Title: SPCC320.05 Probable sulfate permease C320.05, Schizosaccharomyces pombe [O59782]

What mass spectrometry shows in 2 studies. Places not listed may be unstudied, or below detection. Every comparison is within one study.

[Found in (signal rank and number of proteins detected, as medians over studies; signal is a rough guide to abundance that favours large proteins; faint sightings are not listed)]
- cultured cells [#2000 of 3600 (1 study)]

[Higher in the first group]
- phosphate-free medium for 8 h vs before starvation — Schizosaccharomyces pombe whole-cell lysates — 1.5x
- phosphate-free medium for 12 h vs before starvation — Schizosaccharomyces pombe whole-cell lysates — 1.4x